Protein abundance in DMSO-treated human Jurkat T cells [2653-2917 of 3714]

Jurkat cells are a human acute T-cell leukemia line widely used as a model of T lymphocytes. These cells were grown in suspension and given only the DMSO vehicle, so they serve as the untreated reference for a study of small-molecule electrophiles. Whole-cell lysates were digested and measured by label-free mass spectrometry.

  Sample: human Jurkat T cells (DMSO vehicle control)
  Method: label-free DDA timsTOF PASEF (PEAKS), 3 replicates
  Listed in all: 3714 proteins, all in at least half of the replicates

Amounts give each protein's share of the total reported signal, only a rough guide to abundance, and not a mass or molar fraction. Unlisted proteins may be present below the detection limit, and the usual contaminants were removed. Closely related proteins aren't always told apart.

  AARS2 Alanine--tRNA ligase, mitochondrial	13 ppm
  STX17 Syntaxin-17	13 ppm
  GPX4 Phospholipid hydroperoxide glutathione peroxidase GPX4	13 ppm
  LSM3 U6 snRNA-associated Sm-like protein LSm3	13 ppm, detected in 2 of 3
  LRRC57 Leucine-rich repeat-containing protein 57	12 ppm
  FAM76B Protein FAM76B	12 ppm
  STRN3 Striatin-3	12 ppm
  CCNK Cyclin-K	12 ppm
  THOC6 THO complex subunit 6	12 ppm
  RASSF5 Ras association domain-containing protein 5	12 ppm
  HAUS6 HAUS augmin-like complex subunit 6	12 ppm
  SMC6 Structural maintenance of chromosomes protein 6	12 ppm
  BPNT2 Golgi-resident adenosine 3',5'-bisphosphate 3'-phosphatase	12 ppm
  H1-0 Histone H1.0	12 ppm
  BCL10 B-cell lymphoma/leukemia 10	12 ppm
  ANKLE2 Ankyrin repeat and LEM domain-containing protein 2	12 ppm
  MVB12A Multivesicular body subunit 12A	12 ppm
  DHRS4 Dehydrogenase/reductase SDR family member 4	12 ppm
  TACC1 Transforming acidic coiled-coil-containing protein 1	12 ppm
  TBL2 Transducin beta-like protein 2	12 ppm
  AHNAK Neuroblast differentiation-associated protein AHNAK	12 ppm
  YTHDF1 YTH domain-containing family protein 1	12 ppm
  NUP85 Nuclear pore complex protein Nup85	12 ppm
  ADI1 Acireductone dioxygenase	12 ppm
  CCNA2 Cyclin-A2	12 ppm
  C8orf33 UPF0488 protein C8orf33	12 ppm
  RP2 Protein XRP2	12 ppm
  CD48 CD48 antigen	12 ppm
  HOMER1 Homer protein homolog 1	12 ppm
  USP9X Ubiquitin carboxyl-terminal hydrolase 9X	12 ppm
  NDUFB3 NADH dehydrogenase [ubiquinone] 1 beta subcomplex subunit 3	12 ppm
  ARIH2 E3 ubiquitin-protein ligase ARIH2	12 ppm
  CPT1A Carnitine O-palmitoyltransferase 1, liver isoform	12 ppm
  IAH1 Isoamyl acetate-hydrolyzing esterase 1 homolog	12 ppm
  NUP37 Nucleoporin Nup37	12 ppm
  UPF3B Regulator of nonsense transcripts 3B	12 ppm, detected in 2 of 3
  MLLT1 Protein ENL	12 ppm, detected in 2 of 3
  EXOSC1 Exosome complex component CSL4	12 ppm
  KIAA1143 Uncharacterized protein KIAA1143	12 ppm
  NUP35 Nucleoporin NUP35	12 ppm
  TK1 Thymidine kinase, cytosolic	12 ppm
  SUDS3 Sin3 histone deacetylase corepressor complex component SDS3	12 ppm
  ACTR1B Beta-centractin	12 ppm
  PHF10 PHD finger protein 10	12 ppm
  KCTD5 BTB/POZ domain-containing protein KCTD5	12 ppm
  CWC25 Pre-mRNA-splicing factor CWC25 homolog	12 ppm
  PDHA1 Pyruvate dehydrogenase E1 component subunit alpha, somatic form, mitochondrial	12 ppm
  HMMR Hyaluronan mediated motility receptor	12 ppm
  SLU7 Pre-mRNA-splicing factor SLU7	12 ppm
  LGALS8 Galectin-8	12 ppm
  AP1G1 AP-1 complex subunit gamma-1	12 ppm
  AP1B1 AP-1 complex subunit beta-1	12 ppm
  PNMA2 Paraneoplastic antigen Ma2	12 ppm
  HS2ST1 Heparan sulfate 2-O-sulfotransferase 1	12 ppm
  DARS2 Aspartate--tRNA ligase, mitochondrial	12 ppm, detected in 2 of 3
  MAGED2 Melanoma-associated antigen D2	12 ppm
  STT3B Dolichyl-diphosphooligosaccharide--protein glycosyltransferase subunit STT3B	12 ppm
  OSBPL9 Oxysterol-binding protein-related protein 9	12 ppm
  CYB5R1 NADH-cytochrome b5 reductase 1	12 ppm
  VPS72 Vacuolar protein sorting-associated protein 72 homolog	12 ppm
  LIMD1 LIM domain-containing protein 1	11 ppm, detected in 2 of 3
  MCCC2 Methylcrotonoyl-CoA carboxylase beta chain, mitochondrial	11 ppm
  TAL1 T-cell acute lymphocytic leukemia protein 1	11 ppm
  UBR5 E3 ubiquitin-protein ligase UBR5	11 ppm
  NDUFV2 NADH dehydrogenase [ubiquinone] flavoprotein 2, mitochondrial	11 ppm
  TYW3 tRNA wybutosine-synthesizing protein 3 homolog	11 ppm
  TFIP11 Tuftelin-interacting protein 11	11 ppm
  AKAP1 A-kinase anchor protein 1, mitochondrial	11 ppm
  EXOC3 Exocyst complex component 3	11 ppm
  PTTG1IP Pituitary tumor-transforming gene 1 protein-interacting protein	11 ppm
  ZNF281 Zinc finger protein 281	11 ppm
  SEPTIN5 Septin-5	11 ppm
  C1D Nuclear nucleic acid-binding protein C1D	11 ppm
  DTD1 D-aminoacyl-tRNA deacylase 1	11 ppm
  EMC2 ER membrane protein complex subunit 2	11 ppm
  RCOR3 REST corepressor 3	11 ppm
  NUDT11 Diphosphoinositol polyphosphate phosphohydrolase 3-beta	11 ppm
  PPP1R18 Phostensin	11 ppm
  NDUFA6 NADH dehydrogenase [ubiquinone] 1 alpha subcomplex subunit 6	11 ppm
  MAPK9 Mitogen-activated protein kinase 9	11 ppm
  SPOUT1 28S rRNA (uridine-N(3))-methyltransferase	11 ppm
  TAF6 Transcription initiation factor TFIID subunit 6	11 ppm
  CUTA Protein CutA	11 ppm
  ATP1A3 Sodium/potassium-transporting ATPase subunit alpha-3	11 ppm
  UBXN4 UBX domain-containing protein 4	11 ppm
  ANKRD13A Ankyrin repeat domain-containing protein 13A	11 ppm
  ZMYM3 Zinc finger MYM-type protein 3	11 ppm
  RBM22 Pre-mRNA-splicing factor RBM22	11 ppm
  MESD LRP chaperone MESD	11 ppm
  CDC16 Cell division cycle protein 16 homolog	11 ppm
  EMD Emerin	11 ppm
  SKA3 Spindle and kinetochore-associated protein 3	11 ppm
  VIRMA Protein virilizer homolog	11 ppm
  RNASEH1 Ribonuclease H1	11 ppm
  SP100 Nuclear autoantigen Sp-100	11 ppm
  SRF Serum response factor	11 ppm
  SH3GL1 Endophilin-A2	11 ppm
  CKAP4 Cytoskeleton-associated protein 4	11 ppm
  GPATCH1 G patch domain-containing protein 1	11 ppm
  TM9SF4 Transmembrane 9 superfamily member 4	11 ppm
  ECPAS Proteasome adapter and scaffold protein ECM29	11 ppm
  IKZF2 Zinc finger protein Helios	11 ppm
  ATP2A3 Sarcoplasmic/endoplasmic reticulum calcium ATPase 3	11 ppm
  CASC3 Protein CASC3	11 ppm
  P4HA1 Prolyl 4-hydroxylase subunit alpha-1	11 ppm
  DPH5 Diphthine methyl ester synthase	11 ppm
  POLR2F DNA-directed RNA polymerases I, II, and III subunit RPABC2	11 ppm, detected in 2 of 3
  DIMT1 Dimethyladenosine transferase	11 ppm
  MAGOH Protein mago nashi homolog	11 ppm, detected in 2 of 3
  MACROD1 ADP-ribose glycohydrolase MACROD1	11 ppm
  PDCD4 Programmed cell death protein 4	11 ppm
  SHQ1 Protein SHQ1 homolog	11 ppm
  WDR76 WD repeat-containing protein 76	11 ppm
  CENPS Centromere protein S	11 ppm
  COX19 Cytochrome c oxidase assembly protein COX19	11 ppm, detected in 2 of 3
  BROX BRO1 domain-containing protein BROX	11 ppm
  METTL2B tRNA N(3)-cytidine methyltransferase METTL2B	11 ppm
  ZNF280C Zinc finger protein 280C	11 ppm
  ZC3H7A Zinc finger CCCH domain-containing protein 7A	11 ppm
  SKA1 SKA complex subunit 1	11 ppm
  FHL2 Four and a half LIM domains protein 2	11 ppm
  LRIF1 Ligand-dependent nuclear receptor-interacting factor 1	11 ppm
  GAK Cyclin-G-associated kinase	11 ppm, detected in 2 of 3
  NADK2 NAD kinase 2, mitochondrial	10 ppm
  PDRG1 p53 and DNA damage-regulated protein 1	10 ppm
  KANSL2 KAT8 regulatory NSL complex subunit 2	10 ppm
  UBL7 Ubiquitin-like protein 7	10 ppm
  ARFGAP2 ADP-ribosylation factor GTPase-activating protein 2	10 ppm
  LARP4B La-related protein 4B	10 ppm
  HARS2 Histidine--tRNA ligase, mitochondrial	10 ppm
  CHCHD6 MICOS complex subunit MIC25	10 ppm
  PPP4R3B Serine/threonine-protein phosphatase 4 regulatory subunit 3B	10 ppm
  NANP N-acylneuraminate-9-phosphatase	10 ppm
  MED21 Mediator of RNA polymerase II transcription subunit 21	10 ppm
  FAM117B Protein FAM117B	10 ppm
  ALG1 Chitobiosyldiphosphodolichol beta-mannosyltransferase	10 ppm
  RSL24D1 Probable ribosome biogenesis protein RLP24	10 ppm
  RBM5 RNA-binding protein 5	10 ppm
  NSUN5 28S rRNA (cytosine-C(5))-methyltransferase	10 ppm
  MRPL45 Large ribosomal subunit protein mL45	10 ppm
  LTV1 Protein LTV1 homolog	10 ppm
  PATL1 Protein PAT1 homolog 1	10 ppm
  RNASET2 Ribonuclease T2	10 ppm
  RBM6 RNA-binding protein 6	10 ppm
  AP3M1 AP-3 complex subunit mu-1	10 ppm
  UBR2 E3 ubiquitin-protein ligase UBR2	10 ppm
  VPS13A Intermembrane lipid transfer protein VPS13A	10 ppm
  KIF13B Kinesin-like protein KIF13B	10 ppm
  ANKHD1 Ankyrin repeat and KH domain-containing protein 1	10 ppm
  NDUFB1 NADH dehydrogenase [ubiquinone] 1 beta subcomplex subunit 1	10 ppm
  OIP5 Protein Mis18-beta	10 ppm
  TFDP1 Transcription factor Dp-1	10 ppm
  AFG2B ATPase family gene 2 protein homolog B	10 ppm
  CHLSN Protein cholesin	10 ppm
  MRPL41 Large ribosomal subunit protein mL41	10 ppm, detected in 2 of 3
  GRSF1 G-rich sequence factor 1	10 ppm
  PMS2 Mismatch repair endonuclease PMS2	10 ppm
  SPEN Msx2-interacting protein	10 ppm, detected in 2 of 3
  GNAI3 Guanine nucleotide-binding protein G(i) subunit alpha-3	10 ppm
  ARMC6 Armadillo repeat-containing protein 6	10 ppm, detected in 2 of 3
  AKT2 RAC-beta serine/threonine-protein kinase	10 ppm
  ACSF2 Medium-chain acyl-CoA ligase ACSF2, mitochondrial	10 ppm
  PPIP5K2 Inositol hexakisphosphate and diphosphoinositol-pentakisphosphate kinase 2	10 ppm
  CMTR1 Cap-specific mRNA (nucleoside-2'-O-)-methyltransferase 1	9.9 ppm
  BANP Protein BANP	9.9 ppm, detected in 2 of 3
  GFPT1 Glutamine--fructose-6-phosphate aminotransferase [isomerizing] 1	9.9 ppm
  KPNA6 Importin subunit alpha-7	9.8 ppm
  CDCA7L Cell division cycle-associated 7-like protein	9.8 ppm
  ABLIM1 Actin-binding LIM protein 1	9.8 ppm
  PINX1 PIN2/TERF1-interacting telomerase inhibitor 1	9.8 ppm
  LSM14A Protein LSM14 homolog A	9.8 ppm
  GATB Glutamyl-tRNA(Gln) amidotransferase subunit B, mitochondrial	9.8 ppm
  LMO7 LIM domain only protein 7	9.8 ppm
  ZBTB8OS Protein archease	9.8 ppm
  SUMO3 Small ubiquitin-related modifier 3	9.8 ppm
  ATRX Transcriptional regulator ATRX	9.7 ppm
  RNF14 E3 ubiquitin-protein ligase RNF14	9.7 ppm
  CISD3 CDGSH iron-sulfur domain-containing protein 3, mitochondrial	9.7 ppm, detected in 2 of 3
  ZWILCH Protein zwilch homolog	9.7 ppm
  FAM234B Protein FAM234B	9.7 ppm
  ALKBH2 DNA oxidative demethylase ALKBH2	9.7 ppm
  S100A9 Protein S100-A9	9.6 ppm
  ZNF384 Zinc finger protein 384	9.6 ppm
  INTS4 Integrator complex subunit 4	9.6 ppm
  ECD Protein ecdysoneless homolog	9.6 ppm
  PRCC Proline-rich protein PRCC	9.6 ppm
  PLK1 Serine/threonine-protein kinase PLK1	9.6 ppm
  MAPK1 Mitogen-activated protein kinase 1	9.5 ppm
  RNF7 RING-box protein 2	9.5 ppm
  BRD1 Bromodomain-containing protein 1	9.5 ppm
  SYNRG Synergin gamma	9.5 ppm
  ZMAT2 Zinc finger matrin-type protein 2	9.5 ppm
  ZMYM2 Zinc finger MYM-type protein 2	9.5 ppm
  NAF1 H/ACA ribonucleoprotein complex non-core subunit NAF1	9.5 ppm
  PRPSAP2 Phosphoribosyl pyrophosphate synthase-associated protein 2	9.5 ppm
  DMXL2 DmX-like protein 2	9.4 ppm
  TFAP4 Transcription factor AP-4	9.4 ppm
  KPTN KICSTOR complex protein kaptin	9.4 ppm
  BRCC3 Lys-63-specific deubiquitinase BRCC36	9.4 ppm
  CD38 ADP-ribosyl cyclase/cyclic ADP-ribose hydrolase 1	9.4 ppm
  ENAH Protein enabled homolog	9.4 ppm
  CHD2 Chromodomain-helicase-DNA-binding protein 2	9.3 ppm, detected in 2 of 3
  NARF Nuclear prelamin A recognition factor	9.3 ppm
  HAUS2 HAUS augmin-like complex subunit 2	9.3 ppm
  KYAT1 Kynurenine--oxoglutarate transaminase 1	9.3 ppm
  RPS4Y1 Small ribosomal subunit protein eS4, Y isoform 1	9.3 ppm
  BST2 Bone marrow stromal antigen 2	9.3 ppm
  USE1 Vesicle transport protein USE1	9.3 ppm
  NEDD1 Protein NEDD1	9.3 ppm
  PHKB Phosphorylase b kinase regulatory subunit beta	9.2 ppm
  MED12 Mediator of RNA polymerase II transcription subunit 12	9.2 ppm
  MRPL11 Large ribosomal subunit protein uL11m	9.2 ppm
  UFSP2 Ufm1-specific protease 2	9.2 ppm
  ILK Scaffold protein ILK	9.2 ppm
  UBAP2L Ubiquitin-associated protein 2-like	9.2 ppm, detected in 2 of 3
  SAMD9 Sterile alpha motif domain-containing protein 9	9.2 ppm
  CAND2 Cullin-associated NEDD8-dissociated protein 2	9.2 ppm
  MGA MAX gene-associated protein	9.1 ppm
  RWDD1 RWD domain-containing protein 1	9.1 ppm
  S100A11 Protein S100-A11	9.1 ppm, detected in 2 of 3
  CHMP1B Charged multivesicular body protein 1b	9.1 ppm
  PRKCQ Protein kinase C theta type	9 ppm
  ALDH6A1 Methylmalonate-semialdehyde/malonate-semialdehyde dehydrogenase [acylating], mitochondrial	9 ppm
  UBR3 E3 ubiquitin-protein ligase UBR3	9 ppm
  POLR1F DNA-directed RNA polymerase I subunit RPA43	9 ppm, detected in 2 of 3
  MTMR1 Phosphatidylinositol-3-phosphate phosphatase MTMR1	9 ppm
  CLASP1 CLIP-associating protein 1	9 ppm, detected in 2 of 3
  MRPL19 Large ribosomal subunit protein bL19m	9 ppm
  PRCP Lysosomal Pro-X carboxypeptidase	9 ppm
  MTR Methionine synthase	8.9 ppm
  FLI1 Friend leukemia integration 1 transcription factor	8.9 ppm, detected in 2 of 3
  PRKAB1 5'-AMP-activated protein kinase subunit beta-1	8.9 ppm
  PARP16 Protein mono-ADP-ribosyltransferase PARP16	8.9 ppm
  LAMTOR3 Ragulator complex protein LAMTOR3	8.9 ppm, detected in 2 of 3
  C11orf54 Ester hydrolase C11orf54	8.9 ppm
  POLR1E DNA-directed RNA polymerase I subunit RPA49	8.9 ppm
  C5orf22 UPF0489 protein C5orf22	8.9 ppm
  TUBGCP3 Gamma-tubulin complex component 3	8.9 ppm
  ATF1 Cyclic AMP-dependent transcription factor ATF-1	8.9 ppm
  VPS36 Vacuolar protein-sorting-associated protein 36	8.9 ppm
  PAIP1 Polyadenylate-binding protein-interacting protein 1	8.8 ppm
  AHCTF1 Protein ELYS	8.8 ppm, detected in 2 of 3
  SLC7A6OS Probable RNA polymerase II nuclear localization protein SLC7A6OS	8.8 ppm
  TRIP4 Activating signal cointegrator 1	8.8 ppm
  NACC1 Nucleus accumbens-associated protein 1	8.8 ppm
  EXOSC5 Exosome complex component RRP46	8.8 ppm
  ZNF143 Zinc finger protein 143	8.8 ppm
  POLR1B DNA-directed RNA polymerase I subunit RPA2	8.8 ppm
  MAPRE3 Microtubule-associated protein RP/EB family member 3	8.7 ppm
  ARPC1A Actin-related protein 2/3 complex subunit 1A	8.7 ppm
  ANKMY2 Ankyrin repeat and MYND domain-containing protein 2	8.7 ppm
  ARF1 ADP-ribosylation factor 1	8.7 ppm
  SUN2 SUN domain-containing protein 2	8.7 ppm
  MCRS1 Microspherule protein 1	8.7 ppm
  CEP170 Centrosomal protein of 170 kDa	8.7 ppm
  SH3GLB2 Endophilin-B2	8.6 ppm
  FGD3 FYVE, RhoGEF and PH domain-containing protein 3	8.6 ppm
  PRKCH Protein kinase C eta type	8.6 ppm
  BUD13 BUD13 homolog	8.6 ppm
  KATNB1 Katanin p80 WD40 repeat-containing subunit B1	8.6 ppm
  RTN4IP1 NAD(P)H oxidoreductase RTN4IP1, mitochondrial	8.6 ppm
  PDCD6 Programmed cell death protein 6	8.6 ppm
  HAUS8 HAUS augmin-like complex subunit 8	8.6 ppm
  BCL7A B-cell CLL/lymphoma 7 protein family member A	8.6 ppm
  KAT7 Histone acetyltransferase KAT7	8.6 ppm